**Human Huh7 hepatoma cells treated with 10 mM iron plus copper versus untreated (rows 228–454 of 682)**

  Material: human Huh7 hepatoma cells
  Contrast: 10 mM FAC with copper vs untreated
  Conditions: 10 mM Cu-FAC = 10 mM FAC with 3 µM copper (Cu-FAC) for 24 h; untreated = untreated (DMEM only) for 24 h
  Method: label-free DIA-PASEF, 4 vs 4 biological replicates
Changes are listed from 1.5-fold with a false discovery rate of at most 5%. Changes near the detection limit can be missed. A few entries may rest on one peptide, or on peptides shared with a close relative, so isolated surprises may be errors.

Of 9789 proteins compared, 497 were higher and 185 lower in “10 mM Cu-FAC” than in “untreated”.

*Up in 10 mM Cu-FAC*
gene	description	fold	replicates agreeing
ZNRF3	E3 ubiquitin-protein ligase ZNRF3	2.3×	4/4
IFITM3	Interferon-induced transmembrane protein 3	2.3×	4/4
IL13RA1	Interleukin-13 receptor subunit alpha-1	2.3×	4/4
GAL	Galanin peptides	2.3×	4/4
GPC3	Glypican-3	2.3×	4/4
ERVFC1-1	Endogenous retrovirus group FC1 member 1 Env polyprotein	2.3×	4/4
PRSS23	Serine protease 23	2.3×	4/4
PLTP	Phospholipid transfer protein	2.3×	4/4
ELF3	ETS-related transcription factor Elf-3	2.3×	4/4
MICB	MHC class I polypeptide-related sequence B	2.3×	4/4
MFGE8	Lactadherin	2.3×	4/4
TGFBR1	TGF-beta receptor type-1	2.3×	4/4
MMP15	Matrix metalloproteinase-15	2.3×	4/4
PLEKHB2	Pleckstrin homology domain-containing family B member 2	2.3×	4/4
SYT11	Synaptotagmin-11	2.3×	4/4
HTRA3	Serine protease HTRA3	2.3×	4/4
FTH1	Ferritin heavy chain	2.3×	4/4
CLU	Clusterin	2.3×	4/4
PCDHGB5	Protocadherin gamma-B5	2.3×	4/4
RND1	Rho-related GTP-binding protein Rho6	2.3×	4/4
ZBTB32	Zinc finger and BTB domain-containing protein 32	2.3×	4/4
KLHL24	Kelch-like protein 24	2.3×	4/4
BMP2	Bone morphogenetic protein 2	2.2×	4/4
SPRY4	Protein sprouty homolog 4	2.2×	4/4
LGR4	Leucine-rich repeat-containing G-protein coupled receptor 4	2.2×	4/4
NRSN2	Neurensin-2	2.2×	4/4
SEMA4B	Semaphorin-4B	2.2×	4/4
PCOLCE2	Procollagen C-endopeptidase enhancer 2	2.2×	4/4
GJA1	Gap junction alpha-1 protein	2.2×	4/4
SGCE	Epsilon-sarcoglycan	2.2×	4/4
NCR3LG1	Natural cytotoxicity triggering receptor 3 ligand 1	2.2×	4/4
HS6ST2	Heparan-sulfate 6-O-sulfotransferase 2	2.2×	4/4
TNFRSF1A	Tumor necrosis factor receptor superfamily member 1A	2.2×	4/4
CDON	Cell adhesion molecule-related/down-regulated by oncogenes	2.2×	4/4
ACVR2A	Activin receptor type-2A	2.2×	4/4
APOE	Apolipoprotein E	2.2×	4/4
JDP2	Jun dimerization protein 2	2.2×	4/4
IFNGR1	Interferon gamma receptor 1	2.2×	4/4
TNIP1	TNFAIP3-interacting protein 1	2.2×	4/4
IFITM2	Interferon-induced transmembrane protein 2	2.2×	4/4
DGCR2	Integral membrane protein DGCR2/IDD	2.2×	4/4
MAFF	Transcription factor MafF	2.2×	4/4
NOTCH2	Neurogenic locus notch homolog protein 2	2.2×	4/4
WBP2	WW domain-binding protein 2	2.2×	4/4
SEZ6L2	Seizure 6-like protein 2	2.2×	4/4
SPRY1	Protein sprouty homolog 1	2.1×	4/4
CCDC80	Coiled-coil domain-containing protein 80	2.1×	4/4
GJC1	Gap junction gamma-1 protein	2.1×	4/4
MXRA8	Matrix remodeling-associated protein 8	2.1×	4/4
LTBR	Tumor necrosis factor receptor superfamily member 3	2.1×	4/4
TIMP2	Metalloproteinase inhibitor 2	2.1×	4/4
CSRNP1	Cysteine/serine-rich nuclear protein 1	2.1×	3/3
LDLR	Low-density lipoprotein receptor	2.1×	4/4
BMPR2	Bone morphogenetic protein receptor type-2	2.1×	4/4
LIPG	Endothelial lipase	2.1×	4/4
TMEM176B	Transmembrane protein 176B	2.1×	4/4
BAMBI	BMP and activin membrane-bound inhibitor homolog	2.1×	4/4
ITPRIPL2	Inositol 1,4,5-trisphosphate receptor-interacting protein-like 2	2.1×	4/4
GCNT3	Beta-1,3-galactosyl-O-glycosyl-glycoprotein beta-1,6-N-acetylglucosaminyltransferase 3	2.1×	4/4
SHC2	SHC-transforming protein 2	2.1×	4/4
TRPM7	Transient receptor potential cation channel subfamily M member 7	2.1×	4/4
MPZL3	Myelin protein zero-like protein 3	2.1×	4/4
F2R	Proteinase-activated receptor 1	2.1×	4/4
LIFR	Leukemia inhibitory factor receptor	2.1×	4/4
VLDLR	Very low-density lipoprotein receptor	2.1×	4/4
RAPGEF5	Rap guanine nucleotide exchange factor 5	2.1×	4/4
FTL	Ferritin light chain	2.1×	4/4
FOSL1	Fos-related antigen 1	2.1×	4/4
NHLRC1	E3 ubiquitin-protein ligase NHLRC1	2×	4/4
BNIP3L	BCL2/adenovirus E1B 19 kDa protein-interacting protein 3-like	2×	4/4
FGFR3	Fibroblast growth factor receptor 3	2×	4/4
OSMR	Oncostatin-M-specific receptor subunit beta	2×	4/4
FAT1	Protocadherin Fat 1	2×	4/4
KLB	Beta-klotho	2×	4/4
SERPINA4	Kallistatin	2×	4/4
FGFR4	Fibroblast growth factor receptor 4	2×	4/4
LTBP3	Latent-transforming growth factor beta-binding protein 3	2×	4/4
DDR1	Epithelial discoidin domain-containing receptor 1	2×	2/2
FGFRL1	Fibroblast growth factor receptor-like 1	2×	4/4
IL6ST	Interleukin-6 receptor subunit beta	2×	4/4
NTN4	Netrin-4	2×	4/4
GP1BB	Platelet glycoprotein Ib beta chain	2×	4/4
ACVR2B	Activin receptor type-2B	2×	4/4
SLCO2B1	Solute carrier organic anion transporter family member 2B1	2×	4/4
SPRING1	SREBP regulating gene protein	2×	4/4
CDK18	Cyclin-dependent kinase 18	2×	4/4
MGAT4B	Alpha-1,3-mannosyl-glycoprotein 4-beta-N-acetylglucosaminyltransferase B	2×	4/4
SLC43A2	Large neutral amino acids transporter small subunit 4	2×	4/4
MEF2B	Myocyte-specific enhancer factor 2B	2×	3/3
PAM	Peptidyl-glycine alpha-amidating monooxygenase	2×	4/4
GPAT3	Glycerol-3-phosphate acyltransferase 3	2×	4/4
DUSP1	Dual specificity protein phosphatase 1	2×	4/4
SULT1C2	Sulfotransferase 1C2	2×	4/4
BRI3	Membrane protein BRI3	2×	4/4
FMOD	Fibromodulin	2×	4/4
SLC6A9	Sodium- and chloride-dependent glycine transporter 1	2×	4/4
TMEM151A	Transmembrane protein 151A	2×	4/4
PCDHB5	Protocadherin beta-5	2×	4/4
ADAM19	Disintegrin and metalloproteinase domain-containing protein 19	2×	4/4
CTXN1	Cortexin-1	2×	4/4
WEE1	Wee1-like protein kinase	2×	4/4
PTGER4	Prostaglandin E2 receptor EP4 subtype	2×	4/4
BTK	Tyrosine-protein kinase BTK	2×	4/4
F2RL2	Proteinase-activated receptor 3	2×	4/4
ITGB3	Integrin beta-3	2×	4/4
INSR	Insulin receptor	2×	4/4
CHAC1	Glutathione-specific gamma-glutamylcyclotransferase 1	2×	4/4
HHIPL2	HHIP-like protein 2	1.9×	4/4
B4GALT5	Beta-1,4-galactosyltransferase 5	1.9×	4/4
FZD7	Frizzled-7	1.9×	4/4
IRS2	Insulin receptor substrate 2	1.9×	4/4
VGF	Neurosecretory protein VGF	1.9×	4/4
IGFBP3	Insulin-like growth factor-binding protein 3	1.9×	4/4
SERPING1	Plasma protease C1 inhibitor	1.9×	4/4
IGSF8	Immunoglobulin superfamily member 8	1.9×	4/4
PAQR3	Progestin and adipoQ receptor family member 3	1.9×	4/4
EFNA1	Ephrin-A1	1.9×	4/4
TNFRSF12A	Tumor necrosis factor receptor superfamily member 12A	1.9×	4/4
TNFRSF10D	Tumor necrosis factor receptor superfamily member 10D	1.9×	4/4
CX3CL1	Fractalkine	1.9×	4/4
GINM1	Glycoprotein integral membrane protein 1	1.9×	4/4
MYRF	Myelin regulatory factor	1.9×	4/4
CLSTN1	Calsyntenin-1	1.9×	4/4
SLC38A3	Sodium-coupled neutral amino acid transporter 3	1.9×	4/4
PCDHB2	Protocadherin beta-2	1.9×	4/4
C6orf136	Uncharacterized protein C6orf136	1.9×	4/4
SLC6A19	Sodium-dependent neutral amino acid transporter B(0)AT1	1.9×	4/4
EGFL7	Epidermal growth factor-like protein 7	1.9×	4/4
ANKRD1	Ankyrin repeat domain-containing protein 1	1.9×	4/4
MPZL1	Myelin protein zero-like protein 1	1.9×	4/4
HGFAC	Hepatocyte growth factor activator serine protease	1.9×	4/4
PDE9A	High affinity cGMP-specific 3',5'-cyclic phosphodiesterase 9A	1.9×	4/4
TIMP3	Metalloproteinase inhibitor 3	1.9×	4/4
GPRC5C	G-protein coupled receptor family C group 5 member C	1.9×	4/4
MATN2	Matrilin-2	1.9×	4/4
FABP3	Fatty acid-binding protein, heart	1.9×	4/4
THBS1	Thrombospondin-1	1.9×	4/4
ZNF486	Zinc finger protein 486	1.9×	4/4
IGSF3	Immunoglobulin superfamily member 3	1.9×	4/4
TNS1	Tensin-1	1.9×	4/4
TFR2	Transferrin receptor protein 2	1.9×	4/4
FGFR1	Fibroblast growth factor receptor 1	1.9×	4/4
HSPA6	Heat shock 70 kDa protein 6	1.9×	4/4

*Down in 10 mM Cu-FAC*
gene name	protein name	fold	replicates agreeing
POLE	DNA polymerase epsilon catalytic subunit A	1.6×	4/4
ZFAND6	AN1-type zinc finger protein 6	1.6×	4/4
GATA6	Transcription factor GATA-6	1.6×	4/4
VKORC1	Vitamin K epoxide reductase complex subunit 1	1.6×	4/4
SELENOH	Selenoprotein H	1.6×	4/4
CENPE	Centromere-associated protein E	1.6×	4/4
CAMK2B	Calcium/calmodulin-dependent protein kinase type II subunit beta	1.6×	4/4
FBXL6	F-box/LRR-repeat protein 6	1.6×	4/4
TMEM242	Transmembrane protein 242	1.6×	3/3
CEBPA	CCAAT/enhancer-binding protein alpha	1.6×	4/4
RPS12	Small ribosomal subunit protein eS12	1.6×	4/4
TYMS	Thymidylate synthase	1.6×	4/4
UBR3	E3 ubiquitin-protein ligase UBR3	1.6×	4/4
FBXO22	F-box only protein 22	1.6×	4/4
COX17	Cytochrome c oxidase copper chaperone	1.6×	4/4
BRAT1	Integrator complex assembly factor BRAT1	1.6×	4/4
SLC25A28	Mitoferrin-2	1.6×	4/4
PAH	Phenylalanine-4-hydroxylase	1.6×	4/4
PRADC1	Protease-associated domain-containing protein 1	1.6×	4/4
SYTL5	Synaptotagmin-like protein 5	1.6×	4/4
PCBP3	Poly(rC)-binding protein 3	1.6×	4/4
ZNF593	Zinc finger protein 593	1.6×	4/4
PRAMEF20	PRAME family member 20	1.6×	4/4
EEF1A1P5	Putative elongation factor 1-alpha-like 3	1.6×	4/4
SGCB	Beta-sarcoglycan	1.6×	4/4
UBL5	Ubiquitin-like protein 5	1.6×	4/4
RNF126	E3 ubiquitin-protein ligase RNF126	1.6×	4/4
TEAD4	Transcriptional enhancer factor TEF-3	1.6×	4/4
TMEM141	Transmembrane protein 141	1.6×	4/4
DDX11	ATP-dependent DNA helicase DDX11	1.6×	4/4
EFCAB2	Dynein regulatory complex protein 8	1.6×	4/4
CRIP2	Cysteine-rich protein 2	1.6×	4/4
RAB30	Ras-related protein Rab-30	1.6×	4/4
GREB1L	GREB1-like protein	1.6×	4/4
POLE4	DNA polymerase epsilon subunit 4	1.6×	4/4
CDKN1C	Cyclin-dependent kinase inhibitor 1C	1.6×	2/2
ZNG1B	Zinc-regulated GTPase metalloprotein activator 1B	1.6×	4/4
RPL10	Large ribosomal subunit protein uL16	1.6×	4/4
GNB2	Guanine nucleotide-binding protein G(I)/G(S)/G(T) subunit beta-2	1.6×	4/4
FBXO3	F-box only protein 3	1.6×	4/4
RFXANK	DNA-binding protein RFXANK	1.6×	4/4
UBE2C	Ubiquitin-conjugating enzyme E2 C	1.6×	4/4
PIAS1	E3 SUMO-protein ligase PIAS1	1.6×	4/4
SPAG5	Sperm-associated antigen 5	1.6×	4/4
C1QTNF6	Complement C1q tumor necrosis factor-related protein 6	1.6×	4/4
TCEANC2	Transcription elongation factor A N-terminal and central domain-containing protein 2	1.6×	3/3
MKI67	Proliferation marker protein Ki-67	1.6×	4/4
CDK5RAP1	Mitochondrial tRNA methylthiotransferase CDK5RAP1	1.6×	4/4
AURKA	Aurora kinase A	1.6×	4/4
ZCCHC4	rRNA N(6)-adenosine-methyltransferase ZCCHC4	1.6×	4/4
SATB1	DNA-binding protein SATB1	1.6×	4/4
FRMD3	FERM domain-containing protein 3	1.6×	4/4
TBX3	T-box transcription factor TBX3	1.5×	4/4
DCAF15	DDB1- and CUL4-associated factor 15	1.5×	4/4
MAD2L2	Mitotic spindle assembly checkpoint protein MAD2B	1.5×	4/4
THRB	Thyroid hormone receptor beta	1.5×	4/4
MBNL3	Muscleblind-like protein 3	1.5×	4/4
EIF3C	Eukaryotic translation initiation factor 3 subunit C	1.5×	4/4
KLF5	Krueppel-like factor 5	1.5×	3/3
CHURC1	Protein Churchill	1.5×	4/4
ZFAND5	AN1-type zinc finger protein 5	1.5×	4/4
MOCS1	Molybdenum cofactor biosynthesis protein 1	1.5×	4/4
KCTD3	BTB/POZ domain-containing protein KCTD3	1.5×	4/4
ERAL1	GTPase Era, mitochondrial	1.5×	4/4
PDE3B	cGMP-inhibited 3',5'-cyclic phosphodiesterase 3B	1.5×	4/4
WDR72	WD repeat-containing protein 72	1.5×	4/4
PHOSPHO2	Pyridoxal phosphate phosphatase PHOSPHO2	1.5×	4/4
EIF1AX	Eukaryotic translation initiation factor 1A, X-chromosomal	1.5×	4/4
SPTSSB	Serine palmitoyltransferase small subunit B	1.5×	4/4
FOXP2	Forkhead box protein P2	1.5×	4/4
GLCCI1	Glucocorticoid-induced transcript 1 protein	1.5×	4/4
CENPF	Centromere protein F	1.5×	4/4
RRM2	Ribonucleoside-diphosphate reductase subunit M2	1.5×	4/4
KPNA2	Importin subunit alpha-1	1.5×	4/4
EHMT1	Histone-lysine N-methyltransferase EHMT1	1.5×	4/4
CTSZ	Cathepsin Z	1.5×	4/4
TP53	Cellular tumor antigen p53	1.5×	4/4
MAB21L2	Protein mab-21-like 2	1.5×	4/4
CCNA2	Cyclin-A2	1.5×	4/4
DYNC1I1	Cytoplasmic dynein 1 intermediate chain 1	1.5×	4/4
E2F8	Transcription factor E2F8	1.5×	4/4
USP1	Ubiquitin carboxyl-terminal hydrolase 1	1.5×	4/4
TET1	Methylcytosine dioxygenase TET1	1.5×	4/4
DNMT1	DNA (cytosine-5)-methyltransferase 1	1.5×	4/4